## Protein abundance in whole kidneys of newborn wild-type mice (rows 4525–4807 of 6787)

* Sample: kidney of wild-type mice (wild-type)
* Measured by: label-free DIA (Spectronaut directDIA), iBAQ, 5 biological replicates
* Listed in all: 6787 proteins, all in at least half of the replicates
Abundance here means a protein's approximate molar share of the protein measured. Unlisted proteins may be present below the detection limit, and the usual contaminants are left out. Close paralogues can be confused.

* Glutamine and serine-rich protein 1 (Qser1) [6.2 ppm]
* 5'-nucleotidase (Nt5e) [6.2 ppm]
* Probable RNA-binding protein 19 (Rbm19) [6.2 ppm]
* N-lysine methyltransferase SMYD2 (Smyd2) [6.2 ppm]
* Centromere protein U (Cenpu) [6.2 ppm]
* Adenylyl cyclase-associated protein 2 (Cap2) [6.2 ppm]
* 2'-5'-oligoadenylate synthase-like protein 2 (Oasl2) [6.2 ppm]
* Lysine-specific demethylase 5C (Kdm5c) [6.2 ppm]
* UPF3 regulator of nonsense transcripts homolog B (yeast) (Upf3b) [6.2 ppm]
* Zinc finger protein 143 (Znf143) [6.2 ppm]
* Hemopexin (Hpx) [6.2 ppm]
* Aftiphilin (Aftph) [6.2 ppm]
* Proline and serine-rich protein 1 (Proser1) [6.2 ppm]
* Tetraspanin-8 (Tspan8) [6.2 ppm]
* Vimentin-type intermediate filament-associated coiled-coil protein (Vmac) [6.2 ppm]
* ZZ-type zinc finger-containing protein 3 (Zzz3) [6.2 ppm]
* Heat shock protein beta-8 (Hspb8) [6.2 ppm]
* Zinc finger protein 609 (Znf609) [6.2 ppm]
* S phase cyclin A-associated protein in the ER (Scaper) [6.2 ppm]
* Transmembrane protein 120A (Tmem120a) [6.2 ppm]
* Ubiquitin carboxyl-terminal hydrolase 16 (Usp16) [6.2 ppm]
* AP-1 complex subunit gamma-like 2 (Ap1g2) [6.1 ppm]
* Peroxisomal membrane protein PEX16 (Pex16) [6.1 ppm]
* Immunoglobulin-binding protein 1 (Igbp1) [6.1 ppm]
* Multivesicular body subunit 12A (Mvb12a) [6.1 ppm]
* TBC1 domain family member 8B (Tbc1d8b) [6.1 ppm]
* Transmembrane protein 237 (Tmem237) [6.1 ppm]
* Sortilin-related receptor (Sorl1) [6.1 ppm]
* F-box only protein 6 (Fbxo6) [6.1 ppm]
* Sodium/hydrogen exchanger 6 (Slc9a6) [6.1 ppm]
* L-fucose kinase (Fcsk) [6.1 ppm]
* Serine racemase (Srr) [6.1 ppm]
* Mitotic interactor and substrate of PLK1 (Misp) [6.1 ppm]
* Phosphoinositide 3-kinase regulatory subunit 4 (Pik3r4) [6.1 ppm]
* Fermitin family homolog 3 (Fermt3) [6 ppm]
* Pepsin A-5 (Pga5) [6 ppm]
* Splicing factor C9orf78 homolog (Q3TQI7) [6 ppm]
* Keratin, type I cytoskeletal 20 (Krt20) [6 ppm]
* Beta-enolase (Eno3) [6 ppm]
* Vang-like protein 1 (Vangl1) [6 ppm]
* Plakophilin-4 (Pkp4) [6 ppm]
* RAB6-interacting golgin (Gorab) [6 ppm]
* Friend leukemia integration 1 transcription factor (Fli1) [6 ppm]
* RalBP1-associated Eps domain-containing protein 1 (Reps1) [6 ppm]
* Iodotyrosine deiodinase 1 (Iyd) [6 ppm]
* Inositol hexakisphosphate kinase 1 (Ip6k1) [6 ppm]
* Translation machinery-associated protein 16 (Tma16) [6 ppm]
* Serine/threonine-protein kinase MRCK gamma (Cdc42bpg) [6 ppm]
* LIM zinc-binding domain-containing Nebulette (Nebl) [6 ppm]
* Apolipoprotein A-II (Apoa2) [6 ppm]
* KN motif and ankyrin repeat domains 1 (Kank1) [6 ppm]
* Junctional cadherin 5-associated protein (Jcad) [6 ppm]
* Cyclin-A2 (Ccna2) [6 ppm]
* TBC1 domain family member 1 (Tbc1d1) [6 ppm]
* ADP-ribosylation factor 5 (Arf5) [6 ppm]
* CYFIP-related Rac1 interactor A (Cyria) [6 ppm]
* Thrombospondin type-1 domain-containing protein 4 (Thsd4) [6 ppm]
* carboxypeptidase B1 (Tissue) (Cpb1) [5.9 ppm]
* Disheveled-associated activator of morphogenesis 1 (Daam1) [5.9 ppm]
* Homeobox protein Hox-C9 (Hoxc9) [5.9 ppm]
* WD repeat-containing protein 35 (Wdr35) [5.9 ppm]
* LIM/homeobox protein Lhx1 (Lhx1) [5.9 ppm]
* RNA-binding protein 12B-B (Rbm12b2) [5.9 ppm]
* Transforming growth factor-beta receptor-associated protein 1 (Tgfbrap1) [5.9 ppm]
* Inter-alpha-trypsin inhibitor heavy chain H5 (Itih5) [5.9 ppm]
* Bromodomain-containing protein 1 (Brd1) [5.9 ppm]
* Mediator of RNA polymerase II transcription subunit 29 (Med29) [5.9 ppm]
* Pyridoxal phosphate phosphatase PHOSPHO2 (Phospho2) [5.9 ppm]
* 1-acyl-sn-glycerol-3-phosphate acyltransferase epsilon (Agpat5) [5.9 ppm]
* F-box only protein 38 (Fbxo38) [5.9 ppm]
* Cyclin-dependent kinase 4 inhibitor C (Cdkn2c) [5.9 ppm]
* Carboxypeptidase N catalytic chain (Cpn1) [5.9 ppm]
* Ras and Rab interactor 3 (Rin3) [5.9 ppm]
* V-type proton ATPase 116 kDa subunit a 2 (Atp6v0a2) [5.9 ppm]
* Cyclic AMP-dependent transcription factor ATF-2 (Atf2) [5.8 ppm]
* Semaphorin-4C (Sema4c) [5.8 ppm]
* Transcription termination factor 2, mitochondrial (Mterf2) [5.8 ppm]
* Eukaryotic elongation factor 2 kinase (Eef2k) [5.8 ppm]
* Myb/SANT-like DNA-binding domain-containing protein 4 (Msantd4) [5.8 ppm]
* General transcription factor IIH subunit 4 (Gtf2h4) [5.8 ppm]
* Complement C4-B (C4b) [5.8 ppm]
* Cytochrome c oxidase subunit 1 (Mtco1) [5.8 ppm]
* Mediator of RNA polymerase II transcription subunit 14 (Med14) [5.8 ppm]
* Armadillo repeat-containing X-linked protein 2 (Armcx2) [5.8 ppm]
* von Willebrand factor A domain-containing protein 1 (Vwa1) [5.8 ppm]
* Epoxide hydrolase 1 (Ephx1) [5.8 ppm]
* TRIO and F-actin-binding protein (Triobp) [5.8 ppm]
* Cytoplasmic dynein 2 light intermediate chain 1 (Dync2li1) [5.8 ppm]
* Coiled-coil domain containing 9 (Ccdc9) [5.8 ppm]
* Zinc finger protein DPF3 (Dpf3) [5.8 ppm]
* R3H domain-containing protein 2 (R3hdm2) [5.8 ppm]
* Transcriptional repressor CTCF (Ctcf) [5.8 ppm]
* Protein tweety homolog 3 (Ttyh3) [5.8 ppm]
* DNA-directed RNA polymerase I subunit RPA1 (Polr1a) [5.8 ppm]
* Zinc finger SWIM domain-containing protein 8 (Zswim8) [5.8 ppm]
* KICSTOR complex protein SZT2 (Szt2) [5.8 ppm]
* Protein phosphatase 1 regulatory subunit 1B (Ppp1r1b) [5.8 ppm]
* Splicing factor, arginine/serine-rich 19 (Scaf1) [5.7 ppm]
* Histone-lysine N-methyltransferase SETD7 (Setd7) [5.7 ppm]
* Vacuolar fusion protein CCZ1 homolog (Ccz1) [5.7 ppm]
* Disintegrin and metalloproteinase domain-containing protein 17 (Adam17) [5.7 ppm]
* 52 kDa repressor of the inhibitor of the protein kinase (Thap12) [5.7 ppm]
* Probable ATP-dependent RNA helicase DDX59 (Ddx59) [5.7 ppm]
* RIKEN cDNA 2700097O09 gene (2700097O09Rik) [5.7 ppm]
* Putative E3 ubiquitin-protein ligase UBR7 (Ubr7) [5.7 ppm]
* RAB11 family interacting protein 1 (class I) (Rab11fip1) [5.7 ppm]
* RNA-binding motif, single-stranded-interacting protein 2 (Rbms2) [5.7 ppm]
* Serine/threonine-protein kinase LMTK2 (Lmtk2) [5.7 ppm]
* CBP80/20-dependent translation initiation factor (Ctif) [5.7 ppm]
* Peroxisomal leader peptide-processing protease (Tysnd1) [5.7 ppm]
* Stabilin 1 (Stab1) [5.7 ppm]
* Probable ATP-dependent RNA helicase DDX52 (Ddx52) [5.7 ppm]
* Ras-responsive element-binding protein 1 (Rreb1) [5.7 ppm]
* Inositol-tetrakisphosphate 1-kinase (Itpk1) [5.7 ppm]
* Protein Shroom4 (Shroom4) [5.7 ppm]
* NEDD8-conjugating enzyme UBE2F (Ube2f) [5.7 ppm]
* Membrane protein FAM174A (Fam174a) [5.7 ppm]
* Dehydrogenase/reductase SDR family member 11 (Dhrs11) [5.7 ppm]
* TBC1 domain family member 23 (Tbc1d23) [5.7 ppm]
* ELAV-like protein 4 (Elavl4) [5.7 ppm]
* Spondin-1 (Spon1) [5.6 ppm]
* Helicase-like transcription factor (Hltf) [5.6 ppm]
* Arginine vasopressin-induced protein 1 (Avpi1) [5.6 ppm]
* Poly [ADP-ribose] polymerase 2 (Parp2) [5.6 ppm]
* Ataxin-1-like (Atxn1l) [5.6 ppm]
* Mitochondrial dynamics protein MID51 (Mief1) [5.6 ppm]
* 1-phosphatidylinositol 4,5-bisphosphate phosphodiesterase gamma-2 (Plcg2) [5.6 ppm]
* Clusterin (Clu) [5.6 ppm]
* N-acetylgalactosaminyltransferase 7 (Galnt7) [5.6 ppm]
* Spindle and centriole-associated protein 1 (Spice1) [5.6 ppm]
* Cadherin-4 (Cdh4) [5.6 ppm]
* Guanylate-binding protein 7 (Gbp7) [5.6 ppm]
* Polyribonucleotide 5'-hydroxyl-kinase Clp1 (Clp1) [5.6 ppm]
* Bifunctional methylenetetrahydrofolate dehydrogenase/cyclohydrolase, mitochondrial (Mthfd2) [5.6 ppm]
* Uroplakin-1b (Upk1b) [5.6 ppm]
* Deoxycytidine kinase (Dck) [5.6 ppm]
* DNA-directed RNA polymerase III subunit RPC4 (Polr3d) [5.6 ppm]
* H-2 class II histocompatibility antigen, A beta chain (H2-Ab1) [5.6 ppm]
* WD repeat and FYVE domain-containing protein 2 (Wdfy2) [5.6 ppm]
* Kinesin-like protein (Kifc5b) [5.5 ppm]
* Cyclic AMP-dependent transcription factor ATF-7 (Atf7) [5.5 ppm]
* T-box transcription factor TBX2 (Tbx2) [5.5 ppm]
* Metalloreductase STEAP2 (Steap2) [5.5 ppm]
* Suppressor of fused homolog (Sufu) [5.5 ppm]
* S-adenosyl-L-methionine-dependent tRNA 4-demethylwyosine synthase TYW1 (Tyw1) [5.5 ppm]
* SAM and SH3 domain containing 1 (Sash1) [5.5 ppm]
* Mediator of RNA polymerase II transcription subunit 31 (Med31) [5.5 ppm]
* Exonuclease 3'-5' domain-containing protein 2 (Exd2) [5.5 ppm]
* Protein SCAI (Scai) [5.5 ppm]
* Golgi apparatus membrane protein TVP23 homolog B (Tvp23b) [5.5 ppm]
* RAD50-interacting protein 1 (Rint1) [5.5 ppm]
* Complex I assembly factor TIMMDC1, mitochondrial (Timmdc1) [5.5 ppm]
* Tumor necrosis factor receptor superfamily member 1A (Tnfrsf1a) [5.4 ppm]
* m7GpppN-mRNA hydrolase (Dcp2) [5.4 ppm]
* Rho guanine nucleotide exchange factor 10 (Arhgef10) [5.4 ppm]
* Golgi reassembly-stacking protein 1 (Gorasp1) [5.4 ppm]
* Calcium-independent phospholipase A2-gamma (Pnpla8) [5.4 ppm]
* Activating signal cointegrator 1 complex subunit 1 (Ascc1) [5.4 ppm]
* Serine/threonine-protein kinase TAO1 (Taok1) [5.4 ppm]
* HECT domain E3 ubiquitin protein ligase 4 (Hectd4) [5.4 ppm]
* RNA polymerase II elongation factor ELL (Ell) [5.4 ppm]
* Zinc finger protein 800 (Znf800) [5.4 ppm]
* Cytochrome c oxidase subunit 4 isoform 2, mitochondrial (Cox4i2) [5.4 ppm]
* E3 ubiquitin-protein ligase LRSAM1 (Lrsam1) [5.4 ppm]
* Collagen alpha-1(II) chain (Col2a1) [5.4 ppm]
* Metallo-beta-lactamase domain-containing protein 1 (Mblac1) [5.4 ppm]
* Sphingosine kinase 2 (Sphk2) [5.4 ppm]
* Acyl-coenzyme A amino acid N-acyltransferase 2 (Acnat2) [5.4 ppm]
* Cytoplasmic phosphatidylinositol transfer protein 1 (Pitpnc1) [5.4 ppm]
* SEC14-like protein 2 (Sec14l2) [5.4 ppm]
* Solute carrier family 35 member E1 (Slc35e1) [5.4 ppm]
* Expressed sequence AW551984 (AW551984) [5.4 ppm]
* Zinc finger and BTB domain-containing protein 7A (Zbtb7a) [5.4 ppm]
* Receptor-type tyrosine-protein phosphatase mu (Ptprm) [5.4 ppm]
* APOBEC1 complementation factor (A1cf) [5.4 ppm]
* Uncharacterized protein C6orf47 homolog (D17h6s53e) [5.4 ppm]
* Transforming, acidic coiled-coil containing protein 2 (Tacc2) [5.4 ppm]
* MISP family member 3 (Misp3) [5.3 ppm]
* UDP-glucose glycoprotein glucosyltransferase 2 (Uggt2) [5.3 ppm]
* Gem-associated protein 6 (Gemin6) [5.3 ppm]
* Glycerol-3-phosphate acyltransferase 4 (Gpat4) [5.3 ppm]
* Fibromodulin (Fmod) [5.3 ppm]
* Inhibitor of Bruton tyrosine kinase (Ibtk) [5.3 ppm]
* Sentrin-specific protease 1 (Senp1) [5.3 ppm]
* Acyloxyacyl hydrolase (Aoah) [5.3 ppm]
* Bridging integrator 3 (Bin3) [5.3 ppm]
* Stromal interaction molecule 1 (Stim1) [5.3 ppm]
* Zinc finger protein 865 (Znf865) [5.3 ppm]
* Autotaxin (Enpp2) [5.3 ppm]
* Plexin-A1 (Plxna1) [5.3 ppm]
* NFATC2-interacting protein (Nfatc2ip) [5.3 ppm]
* Rab11 family-interacting protein 3 (Rab11fip3) [5.3 ppm]
* Coordinator of PRMT5 and differentiation stimulator (Coprs) [5.3 ppm]
* E3 ubiquitin-protein ligase RNF31 (Rnf31) [5.3 ppm]
* Coiled-coil domain-containing protein 186 (Ccdc186) [5.3 ppm]
* HAUS augmin-like complex subunit 1 (Haus1) [5.3 ppm]
* Structural maintenance of chromosomes protein 5 (Smc5) [5.3 ppm]
* Mediator of RNA polymerase II transcription subunit 11 (Med11) [5.2 ppm]
* SWI/SNF-related matrix-associated actin-dependent regulator of chromatin subfamily A containing DEAD/H box 1 (Smarcad1) [5.2 ppm]
* Zinc finger protein 444 (Zfp444) [5.2 ppm]
* DnaJ homolog subfamily C member 24 (Dnajc24) [5.2 ppm]
* Zinc transporter SLC39A7 (Slc39a7) [5.2 ppm]
* Glucose-induced degradation protein 4 homolog (Gid4) [5.2 ppm]
* Mediator of RNA polymerase II transcription subunit 9 (Med9) [5.2 ppm]
* E3 ubiquitin-protein ligase MGRN1 (Mgrn1) [5.2 ppm]
* Unconventional myosin-X (Myo10) [5.2 ppm]
* Choline kinase alpha (Chka) [5.2 ppm]
* F-box only protein 7 (Fbxo7) [5.2 ppm]
* rRNA methyltransferase 3, mitochondrial (Mrm3) [5.2 ppm]
* Homeobox protein Hox-C10 (Hoxc10) [5.2 ppm]
* Hexosyltransferase (Chpf2) [5.2 ppm]
* N6-Methyl-AMP deaminase (Mapda) [5.2 ppm]
* ATP-dependent RNA helicase DHX33 (Dhx33) [5.2 ppm]
* Mitochondrial coenzyme A diphosphatase NUDT8 (Nudt8) [5.2 ppm]
* Heparan N-sulfatase (Sgsh) [5.2 ppm]
* Protein ABHD13 (Abhd13) [5.2 ppm]
* Ectonucleotide pyrophosphatase/phosphodiesterase family member 5 (Enpp5) [5.2 ppm]
* Soluble calcium-activated nucleotidase 1 (Cant1) [5.2 ppm]
* Tubulin beta-3 chain (Tubb3) [5.2 ppm]
* Desmoglein-2 (Dsg2) [5.2 ppm]
* Protein BTG1 (Btg1) [5.2 ppm]
* Tight junction protein 3 (Tjp3) [5.2 ppm]
* Zinc fingers and homeoboxes protein 1 (Zhx1) [5.2 ppm]
* 1-phosphatidylinositol 4,5-bisphosphate phosphodiesterase (Plcb4) [5.2 ppm]
* NFX1-type zinc finger-containing protein 1 (Znfx1) [5.2 ppm]
* Telomerase-binding protein EST1A (Smg6) [5.2 ppm]
* Protein kinase C beta type (Prkcb) [5.2 ppm]
* Rab GTPase-binding effector protein 1 (Rabep1) [5.1 ppm]
* Glycerophosphodiester phosphodiesterase 1 (Gde1) [5.1 ppm]
* Retinoic acid-induced protein 1 (Rai1) [5.1 ppm]
* Serine/threonine-protein kinase TAO2 (Taok2) [5.1 ppm]
* Dol-P-Man:Man(7)GlcNAc(2)-PP-Dol alpha-1,6-mannosyltransferase (Alg12) [5.1 ppm]
* Afamin (Afm) [5.1 ppm]
* Urokinase-type plasminogen activator (Plau) [5.1 ppm]
* Cadherin-related family member 2 (Cdhr2) [5.1 ppm]
* TOX high mobility group box family member 4 (Tox4) [5.1 ppm]
* Uncharacterized protein C3orf38 homolog (Q3TTL0) [5.1 ppm]
* Acyl-CoA dehydrogenase family member 10 (Acad10) [5.1 ppm]
* Protein ecdysoneless homolog (Ecd) [5.1 ppm]
* DEAH (Asp-Glu-Ala-His) box polypeptide 37 (Dhx37) [5.1 ppm]
* URB2 ribosome biogenesis 2 homolog (S. cerevisiae) (Urb2) [5.1 ppm]
* Disco-interacting protein 2 homolog B (Dip2b) [5.1 ppm]
* Bridge-like lipid transfer protein family member 3B (Bltp3b) [5.1 ppm]
* Exocyst complex component 6B (Exoc6b) [5.1 ppm]
* Dual specificity phosphatase 16 (Dusp16) [5.1 ppm]
* Eukaryotic translation initiation factor 2D (Eif2d) [5.1 ppm]
* ER lumen protein-retaining receptor 2 (Kdelr2) [5.1 ppm]
* Rab11 family-interacting protein 2 (Rab11fip2) [5.1 ppm]
* Polypeptide N-acetylgalactosaminyltransferase 4 (Galnt4) [5 ppm]
* Insulin-like growth factor-binding protein 3 (Igfbp3) [5 ppm]
* DGAT1/2-independent enzyme synthesizing storage lipids (Tmem68) [5 ppm]
* NLR family member X1 (Nlrx1) [5 ppm]
* Lys-63-specific deubiquitinase BRCC36 (Brcc3) [5 ppm]
* Protein phosphatase Slingshot homolog 3 (Ssh3) [5 ppm]
* Centromere protein T (Cenpt) [5 ppm]
* High affinity cAMP-specific and IBMX-insensitive 3',5'-cyclic phosphodiesterase 8A (Pde8a) [5 ppm]
* Complement factor I (Cfi) [5 ppm]
* Biorientation of chromosomes in cell division protein 1 (Bod1) [5 ppm]
* INO80 complex subunit C (Ino80c) [5 ppm]
* ATP-binding cassette sub-family D member 1 (Abcd1) [5 ppm]
* Engulfment and cell motility protein 1 (Elmo1) [5 ppm]
* Putative ATP-dependent RNA helicase DHX57 (Dhx57) [5 ppm]
* Protein DENND6A (Dennd6a) [5 ppm]
* E3 ubiquitin-protein ligase TRIM11 (Trim11) [5 ppm]
* Protein phosphatase 1L (Ppm1l) [5 ppm]
* Chromodomain Y-like protein (Cdyl) [5 ppm]
* Myotubularin-related protein 12 (Mtmr12) [5 ppm]
* Transmembrane protein 65 (Tmem65) [5 ppm]
* PDZ domain-containing protein 8 (Pdzd8) [5 ppm]
* Zinc finger and BTB domain containing 10 (Zbtb10) [5 ppm]
* PAX-interacting protein 1 (Paxip1) [5 ppm]
* Myotubularin-related protein 5 (Sbf1) [5 ppm]
* Ubiquinol-cytochrome c reductase complex assembly factor 4 (Uqcc4) [5 ppm]
* Fibronectin type III and SPRY domain-containing protein 1 (Fsd1) [5 ppm]
* Glucose-6-phosphatase 3 (G6pc3) [5 ppm]
* Excitatory amino acid transporter 3 (Slc1a1) [4.9 ppm]
* Transcription initiation factor TFIID subunit 8 (Taf8) [4.9 ppm]
* Solute carrier family 12 member 9 (Slc12a9) [4.9 ppm]
* WD repeat and FYVE domain-containing protein 3 (Wdfy3) [4.9 ppm]
* N(6)-adenosine-methyltransferase non-catalytic subunit METTL14 (Mettl14) [4.9 ppm]
* tRNA wybutosine-synthesizing protein 5 (Tyw5) [4.9 ppm]
* DNA-directed RNA polymerase III subunit RPC5 (Polr3e) [4.9 ppm]
* F-box only protein 30 (Fbxo30) [4.9 ppm]